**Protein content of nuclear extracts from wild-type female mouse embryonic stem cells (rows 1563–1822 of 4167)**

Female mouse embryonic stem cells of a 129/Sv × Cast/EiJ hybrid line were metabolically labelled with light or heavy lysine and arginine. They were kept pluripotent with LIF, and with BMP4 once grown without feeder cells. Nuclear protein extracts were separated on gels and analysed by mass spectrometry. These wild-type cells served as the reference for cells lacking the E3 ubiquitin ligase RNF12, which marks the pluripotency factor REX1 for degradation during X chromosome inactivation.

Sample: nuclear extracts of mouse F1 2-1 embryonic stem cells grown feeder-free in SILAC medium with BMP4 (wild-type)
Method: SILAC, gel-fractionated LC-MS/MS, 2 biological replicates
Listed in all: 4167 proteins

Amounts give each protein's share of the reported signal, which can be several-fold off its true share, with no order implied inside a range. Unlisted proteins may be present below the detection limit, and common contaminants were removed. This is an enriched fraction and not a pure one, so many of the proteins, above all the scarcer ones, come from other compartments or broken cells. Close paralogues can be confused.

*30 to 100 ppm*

| gene | accession | name |
| --- | --- | --- |
| Anapc7 | Q9WVM3 | Anaphase-promoting complex subunit 7 |
| Ap2s1 | P62743 | AP-2 complex subunit sigma |
| Arpc1b | Q9WV32 | Actin-related protein 2/3 complex subunit 1B |
| Ascc3 | E9PZJ8 | Activating signal cointegrator 1 complex subunit 3 |
| Atp5po | Q9DB20 | ATP synthase peripheral stalk subunit OSCP, mitochondrial |
| Atp6v1d | P57746 | V-type proton ATPase subunit D |
| Atp6v1g1 | Q9CR51 | V-type proton ATPase subunit G 1 |
| Aurka | P97477 | Aurora kinase A |
| Baz1a | O88379 | Bromodomain adjacent to zinc finger domain protein 1A |
| Bms1 | Q6PGF5 | BMS1 homolog, ribosome assembly protein (Yeast) |
| Bola2 | Q8BGS2 | BolA-like protein 2 |
| Brd8 | Q8R3B7 | Bromodomain-containing protein 8 |
| Bub1b | Q9Z1S0 | Mitotic checkpoint serine/threonine-protein kinase BUB1 beta |
| Bud23 | Q9CY21 | 18S rRNA (guanine-N(7))-methyltransferase |
| Ccna2 | P51943 | Cyclin-A2 |
| Cdk4 | P30285 | Cyclin-dependent kinase 4 |
| Cdk7 | Q03147 | Cyclin-dependent kinase 7 |
| Cenpf | E9Q3P4 | Centromere protein F |
| Chd1 | P40201 | Chromodomain-helicase-DNA-binding protein 1 |
| Chordc1 | Q9D1P4 | Cysteine and histidine-rich domain-containing protein 1 |
| Chtop | Q9CY57 | Chromatin target of PRMT1 protein |
| Cpne1 | Q8C166 | Copine-1 |
| Crkl | P47941 | Crk-like protein |
| Cstf1 | Q99LC2 | Cleavage stimulation factor subunit 1 |
| Ctnnd1 | P30999 | Catenin delta-1 |
| Cul3 | Q9JLV5 | Cullin-3 |
| Dcaf1 | Q80TR8 | DDB1- and CUL4-associated factor 1 |
| Dctn2 | Q99KJ8 | Dynactin subunit 2 |
| Dcun1d5 | Q9CXV9 | DCN1-like protein 5 |
| Ddx51 | Q6P9R1 | ATP-dependent RNA helicase DDX51 |
| Dennd4c | A6H8H2 | DENN domain-containing protein 4C |
| Dhx16 | G3X8X0 | Pre-mRNA-splicing factor ATP-dependent RNA helicase DHX16 |
| Dlat | Q8BMF4 | Dihydrolipoyllysine-residue acetyltransferase component of pyruvate dehydrogenase complex, mitochondrial |
| Dnaaf5 | B9EJR8 | Dynein axonemal assembly factor 5 |
| Dnajc21 | E9Q8D0 | DnaJ homolog subfamily C member 21 |
| Dnph1 | Q80VJ3 | 5-hydroxymethyl-dUMP N-hydrolase |
| Drap1 | Q9D6N5 | Dr1-associated corepressor |
| Ehd4 | Q9EQP2 | EH domain-containing protein 4 |
| Eif4e2 | Q8BMB3 | Eukaryotic translation initiation factor 4E type 2 |
| Elp2 | Q91WG4 | Elongator complex protein 2 |
| Eml4 | Q3UMY5 | Echinoderm microtubule-associated protein-like 4 |
| Fbxo30 | Q8BJL1 | F-box only protein 30 |
| Flnc | Q8VHX6 | Filamin-C |
| Gfm1 | Q8K0D5 | Elongation factor G, mitochondrial |
| Gfus | P23591 | GDP-L-fucose synthase |
| Gmeb2 | P58929 | Glucocorticoid modulatory element-binding protein 2 |
| Gprasp1 | Q5U4C1 | G-protein coupled receptor-associated sorting protein 1 |
| Gss | P51855 | Glutathione synthetase |
| Gtpbp1 | O08582 | GTP-binding protein 1 |
| H1f10 | Q80ZM5 | H1 histone family, member X |
| Hnrnph3 | D3YWT1 | Heterogeneous nuclear ribonucleoprotein H3 |
| Iars2 | Q8BIJ6 | Isoleucine--tRNA ligase, mitochondrial |
| Ino80 | Q6ZPV2 | Chromatin-remodeling ATPase INO80 |
| Irf2bpl | Q8K3X4 | Probable E3 ubiquitin-protein ligase IRF2BPL |
| Itpk1 | Q8BYN3 | Inositol-tetrakisphosphate 1-kinase |
| Jarid2 | Q62315 | Protein Jumonji |
| Kdm5b | Q80Y84 | Lysine-specific demethylase 5B |
| Larp7 | Q05CL8 | La-related protein 7 |
| Lasp1 | Q61792 | LIM and SH3 domain protein 1 |
| Llgl2 | Q3TJ91 | LLGL scribble cell polarity complex component 2 |
| Lsg1 | Q3UM18 | Large subunit GTPase 1 homolog |
| Lsm6 | P62313 | U6 snRNA-associated Sm-like protein LSm6 |
| Map1s | Q8C052 | Microtubule-associated protein 1S |
| Me2 | Q99KE1 | NAD-dependent malic enzyme, mitochondrial |
| Mpst | Q99J99 | 3-mercaptopyruvate sulfurtransferase |
| Mta3 | Q924K8 | Metastasis-associated protein MTA3 |
| Mvp | Q9EQK5 | Major vault protein |
| Myl12b/Myl9 | Q3THE2 | Myosin regulatory light chain 12B |
| Ngdn | Q9DB96 | Neuroguidin |
| Nle1 | Q8VEJ4 | Notchless protein homolog 1 |
| Nsun5 | Q8K4F6 | 28S rRNA (cytosine-C(5))-methyltransferase |
| Nup54 | Q8BTS4 | Nuclear pore complex protein Nup54 |
| Nup88 | Q8CEC0 | Nuclear pore complex protein Nup88 |
| Nvl | Q9DBY8 | Nuclear valosin-containing protein-like |
| Nxt1 | Q9QZV9 | NTF2-related export protein 1 |
| Oard1 | Q8R5F3 | ADP-ribose glycohydrolase OARD1 |
| Pabpc4 | Q91YZ8 | Polyadenylate-binding protein |
| Pak2 | Q8CIN4 | Serine/threonine-protein kinase PAK 2 |
| Pak4 | Q8BTW9 | Serine/threonine-protein kinase PAK 4 |
| Papola | Q61183 | Poly(A) polymerase alpha |
| Pcid2 | Q8BFV2 | PCI domain-containing protein 2 |
| Pef1 | Q8BFY6 | Peflin |
| Pepd | Q11136 | Xaa-Pro dipeptidase |
| Pfdn1 | Q9CWM4 | Prefoldin subunit 1 |
| Pfdn4 | E9Q6U4 | Prefoldin subunit 4 |
| Pfdn6 | Q03958 | Prefoldin subunit 6 |
| Pgm3 | Q9CYR6 | Phosphoacetylglucosamine mutase |
| Pgp | Q8CHP8 | Glycerol-3-phosphate phosphatase |
| Pgpep1 | Q9ESW8 | Pyroglutamyl-peptidase 1 |
| Pi4ka | E9Q3L2 | Phosphatidylinositol 4-kinase alpha |
| Pitpnb | P53811 | Phosphatidylinositol transfer protein beta isoform |
| Pmm1 | O35621 | Phosphomannomutase 1 |
| Pnisr | A2AJT4 | Arginine/serine-rich protein PNISR |
| Pold2 | O35654 | DNA polymerase delta subunit 2 |
| Polr1h | Q791N7 | DNA-directed RNA polymerase I subunit RPA12 |
| Polr2i | P60898 | DNA-directed RNA polymerase II subunit RPB9 |
| Polr2j | O08740 | DNA-directed RNA polymerase II subunit RPB11 |
| Ppp2r5c | Q60996 | Serine/threonine-protein phosphatase 2A 56 kDa regulatory subunit gamma isoform |
| Ppp6c | Q9CQR6 | Serine/threonine-protein phosphatase 6 catalytic subunit |
| Qrich1 | Q3UA37 | Transcriptional regulator QRICH1 |
| Rabgap1 | A2AWA9 | Rab GTPase-activating protein 1 |
| Rac1/Rac2 | P63001 | Ras-related C3 botulinum toxin substrate 1 |
| Rbm26 | Q6NZN0 | RNA-binding protein 26 |
| Rex1bd | Q9CYZ6 | Required for excision 1-B domain-containing protein |
| Rpl36a | P83882 | Large ribosomal subunit protein eL42 |
| Rprd1b | Q9CSU0 | Regulation of nuclear pre-mRNA domain-containing protein 1B |
| Rrp7a | Q9D1C9 | Ribosomal RNA-processing protein 7 homolog A |
| Rybp | Q8CCI5 | RING1 and YY1-binding protein |
| Sall1 | Q9ER74 | Sal-like protein 1 |
| Sar1b | Q9CQC9 | Small COPII coat GTPase SAR1B |
| Sec23b | Q9D662 | Protein transport protein Sec23B |
| Selenoh | Q3UQA7 | Selenoprotein H |
| Sinhcaf | Q8C8M1 | SIN3-HDAC complex-associated factor |
| Sirt6 | P59941 | NAD-dependent protein deacylase sirtuin-6 |
| Skic2 | Q6NZR5 | Superkiller complex protein 2 |
| Skic3 | F8VPK0 | Superkiller complex protein 3 |
| Slc2a1 | P17809 | Solute carrier family 2, facilitated glucose transporter member 1 |
| Slc3a2 | P10852 | Amino acid transporter heavy chain SLC3A2 |
| Sox2/Sox21/Sox1 | P48432 | Transcription factor SOX-2 |
| Sp1 | O89090 | Transcription factor Sp1 |
| Srprb | P47758 | Signal recognition particle receptor subunit beta |
| Sucla2 | Q9Z2I9 | Succinate--CoA ligase [ADP-forming] subunit beta, mitochondrial |
| Syne2 | Q6ZWQ0 | Nesprin-2 |
| Tasor | Q69ZR9 | Protein TASOR |
| Tbc1d13 | Q8R3D1 | TBC1 domain family member 13 |
| Tcl1a | P56280 | T-cell leukemia/lymphoma protein 1A |
| Tdrp | Q8C5P7 | Testis development-related protein |
| Tfam | P40630 | Transcription factor A, mitochondrial |
| Tgm2 | P21981 | Protein-glutamine gamma-glutamyltransferase 2 |
| Tm9sf2 | P58021 | Transmembrane 9 superfamily member 2 |
| Tmed10 | Q9D1D4 | Transmembrane emp24 domain-containing protein 10 |
| Top3b | Q9Z321 | DNA topoisomerase 3-beta-1 |
| Tpd52 | Q62393 | Tumor protein D52 |
| Trim25 | Q61510 | E3 ubiquitin/ISG15 ligase TRIM25 |
| Trmt5 | Q9D0C4 | tRNA (guanine(37)-N(1))-methyltransferase |
| Trmt61a | Q80XC2 | tRNA (adenine(58)-N(1))-methyltransferase catalytic subunit TRMT61A |
| Tst | P52196 | Thiosulfate sulfurtransferase |
| Ube2c | Q9D1C1 | Ubiquitin-conjugating enzyme E2 C |
| Ube3a | O08759 | Ubiquitin-protein ligase E3A |
| Ubqln4 | Q99NB8 | Ubiquilin-4 |
| Uhrf1 | Q8VDF2 | E3 ubiquitin-protein ligase UHRF1 |
| Utp25 | Q8BTT6 | U3 small nucleolar RNA-associated protein 25 homolog |
| Vac14 | Q80WQ2 | Protein VAC14 homolog |
| Vapa | Q9WV55 | Vesicle-associated membrane protein-associated protein A |
| Vps4b | P46467 | Vacuolar protein sorting-associated protein 4B |
| Wdr3 | Q8BHB4 | WD repeat-containing protein 3 |
| Wdr33 | Q8K4P0 | pre-mRNA 3' end processing protein WDR33 |
| Wdr43 | Q6ZQL4 | WD repeat-containing protein 43 |
| Ybx3 | Q9JKB3 | Y-box-binding protein 3 |
| Zc3h13 | E9Q784 | Zinc finger CCCH domain-containing protein 13 |
| Znf462 | B1AWL2 | Zinc finger protein 462 |
| Zpr1 | Q62384 | Zinc finger protein ZPR1 |

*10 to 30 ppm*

| gene name | accession | protein name |
| --- | --- | --- |
| Aasdhppt | Q9CQF6 | L-aminoadipate-semialdehyde dehydrogenase-phosphopantetheinyl transferase |
| Acaa2 | Q8BWT1 | 3-ketoacyl-CoA thiolase, mitochondrial |
| Acot1/Acot2 | O55137 | Acyl-coenzyme A thioesterase 1 |
| Acsf2 | Q8VCW8 | Medium-chain acyl-CoA ligase ACSF2, mitochondrial |
| Acy1 | Q99JW2 | Aminoacylase-1 |
| Aen | Q9CZI9 | Apoptosis-enhancing nuclease |
| Arl8b | Q9CQW2 | ADP-ribosylation factor-like protein 8B |
| Aspscr1 | Q8VBT9 | Tether containing UBX domain for GLUT4 |
| Atg2b | Q80XK6 | Autophagy-related protein 2 homolog B |
| Atr | Q9JKK8 | Serine/threonine-protein kinase ATR |
| Bptf | E9Q6A7 | Bromodomain PHD finger transcription factor |
| Ccdc124 | Q9D8X2 | Coiled-coil domain-containing protein 124 |
| Cdc23 | Q8BGZ4 | Cell division cycle protein 23 homolog |
| Cdv3 | Q4VAA2 | Protein CDV3 |
| Chmp4c | Q9D7F7 | Charged multivesicular body protein 4c |
| Cks1b | P61025 | Cyclin-dependent kinases regulatory subunit 1 |
| Cks2 | P56390 | Cyclin-dependent kinases regulatory subunit 2 |
| Colgalt1 | Q8K297 | Procollagen galactosyltransferase 1 |
| Cox5a | P12787 | Cytochrome c oxidase subunit 5A, mitochondrial |
| Crk | Q64010 | Adapter molecule crk |
| Csrp1 | P97315 | Cysteine and glycine-rich protein 1 |
| Dcun1d1 | Q9QZ73 | DCN1-like protein 1 |
| Dtd2 | Q8BHA3 | D-aminoacyl-tRNA deacylase 2 |
| Ero1a | Q8R180 | ERO1-like protein alpha |
| Ezh2 | Q61188 | Histone-lysine N-methyltransferase EZH2 |
| Fgd1 | P52734 | FYVE, RhoGEF and PH domain-containing protein 1 |
| Frg1 | P97376 | Protein FRG1 |
| Fuom | Q8R2K1 | Fucose mutarotase |
| Golga4 | Q91VW5 | Golgin subfamily A member 4 |
| Gtf2f1 | Q3THK3 | General transcription factor IIF subunit 1 |
| Guk1 | Q64520 | Guanylate kinase |
| Helz | Q6DFV5 | Probable helicase with zinc finger domain |
| Hibch | Q8QZS1 | 3-hydroxyisobutyryl-CoA hydrolase, mitochondrial |
| Hmgn2 | P09602 | Non-histone chromosomal protein HMG-17 |
| Idh3b | Q91VA7 | Isocitrate dehydrogenase |
| Kif18b | Q6PFD6 | Kinesin-like protein KIF18B |
| Leo1 | Q5XJE5 | RNA polymerase-associated protein LEO1 |
| Me1 | P06801 | NADP-dependent malic enzyme |
| Mocs3 | A2BDX3 | Adenylyltransferase and sulfurtransferase MOCS3 |
| Myo9b | Q9QY06 | Unconventional myosin-IXb |
| Ncapd3 | Q6ZQK0 | Condensin-2 complex subunit D3 |
| Nemf | Q8CCP0 | Ribosome quality control complex subunit NEMF |
| Nfyc | P70353 | Nuclear transcription factor Y subunit gamma |
| Nmd3 | Q99L48 | 60S ribosomal export protein NMD3 |
| Nqo2 | Q9JI75 | Ribosyldihydronicotinamide dehydrogenase [quinone] |
| Ntmt1 | Q8R2U4 | N-terminal Xaa-Pro-Lys N-methyltransferase 1 |
| Nup153 | E9Q3G8 | Nuclear pore complex protein Nup153 |
| Nup43 | P59235 | Nucleoporin Nup43 |
| Pafah1b3 | Q61205 | Platelet-activating factor acetylhydrolase IB subunit alpha1 |
| Pald1 | A0A0R4J007 | Paladin |
| Parg | O88622 | Poly(ADP-ribose) glycohydrolase |
| Pdap1 | Q3UHX2 | 28 kDa heat- and acid-stable phosphoprotein |
| Pdcd5 | P56812 | Programmed cell death protein 5 |
| Pdcl3 | Q8BVF2 | Phosducin-like protein 3 |
| Pde12 | Q3TIU4 | 2',5'-phosphodiesterase 12 |
| Pgm2 | Q7TSV4 | Phosphopentomutase |
| Plpbp | Q9Z2Y8 | Pyridoxal phosphate homeostasis protein |
| Pold3 | Q9EQ28 | DNA polymerase delta subunit 3 |
| Poldip3 | Q8BG81 | Polymerase delta-interacting protein 3 |
| Polr1d | P97304 | DNA-directed RNA polymerases I and III subunit RPAC2 |
| Polr3a | B2RXC6 | DNA-directed RNA polymerase |
| Ppa2 | Q91VM9 | Inorganic pyrophosphatase 2, mitochondrial |
| Prim1 | P20664 | DNA primase small subunit |
| Prkci | Q62074 | Protein kinase C iota type |
| Psmg4 | P0C7N9 | Proteasome assembly chaperone 4 |
| Ptk2 | P34152 | Focal adhesion kinase 1 |
| Rab18 | P35293 | Ras-related protein Rab-18 |
| Rab2a | P53994 | Ras-related protein Rab-2A |
| Rab5c | P35278 | Ras-related protein Rab-5C |
| Ralgapa1 | Q6GYP7 | Ral GTPase-activating protein subunit alpha-1 |
| Rpf2 | Q9JJ80 | Ribosome production factor 2 homolog |
| Rpn2 | Q9DBG6 | Dolichyl-diphosphooligosaccharide--protein glycosyltransferase subunit 2 |
| Rps27l | Q6ZWY3 | Small ribosomal subunit protein eS27-like |
| Rrp1 | P56183 | Ribosomal RNA processing protein 1 homolog A |
| Safb2 | Q80YR5 | Scaffold attachment factor B2 |
| Samhd1 | Q60710 | Deoxynucleoside triphosphate triphosphohydrolase SAMHD1 |
| Sdf2l1 | Q9ESP1 | Stromal cell-derived factor 2-like protein 1 |
| Sec24c | G3X972 | SEC24 homolog C, COPII coat complex component |
| Septin1 | P42209 | Septin-1 |
| Setd1a | E9PYH6 | Histone-lysine N-methyltransferase SETD1A |
| Sh3gl1 | Q62419 | Endophilin-A2 |
| Slc1a5 | P51912 | Neutral amino acid transporter B(0) |
| Slc25a3 | Q8VEM8 | Solute carrier family 25 member 3 |
| Spc25 | Q3UA16 | Kinetochore protein Spc25 |
| Sumo1 | P63166 | Small ubiquitin-related modifier 1 |
| Thoc3 | Q8VE80 | THO complex subunit 3 |
| Thumpd3 | P97770 | tRNA (guanine(6)-N(2))-methyltransferase THUMP3 |
| Thyn1 | Q91YJ3 | Thymocyte nuclear protein 1 |
| Tor1aip2 | Q9ER81 | Torsin-1A-interacting protein 2, isoform IFRG15 |
| Trnt1 | Q8K1J6 | CCA tRNA nucleotidyltransferase 1, mitochondrial |
| Tubb3 | Q9ERD7 | Tubulin beta-3 chain |
| Tubg1 | P83887 | Tubulin gamma-1 chain |
| Uba3 | Q8C878 | NEDD8-activating enzyme E1 catalytic subunit |
| Ube2s | Q921J4 | Ubiquitin-conjugating enzyme E2 S |
| Ubqln2 | Q9QZM0 | Ubiquilin-2 |
| Unc45a | Q99KD5 | Protein unc-45 homolog A |
| Usp19 | Q3UJD6 | Ubiquitin carboxyl-terminal hydrolase 19 |
| Usp47 | Q8BY87 | Ubiquitin carboxyl-terminal hydrolase 47 |
| Utf1 | Q6J1H4 | Undifferentiated embryonic cell transcription factor 1 |
| Utp14a | Q640M1 | U3 small nucleolar RNA-associated protein 14 homolog A |
| Washc4 | Q3UMB9 | WASH complex subunit 4 |
| Washc5 | Q8C2E7 | WASH complex subunit 5 |
| Wtap | Q9ER69 | Pre-mRNA-splicing regulator WTAP |
| Ykt6 | Q9CQW1 | Synaptobrevin homolog YKT6 |
| Zcchc8 | Q9CYA6 | Zinc finger CCHC domain-containing protein 8 |
| Zmym4 | A2A791 | Zinc finger MYM-type protein 4 |
| Zw10 | O54692 | Centromere/kinetochore protein zw10 homolog |
| Zwint | Q9CQU5 | Outer kinetochore KNL1 complex subunit ZWINT |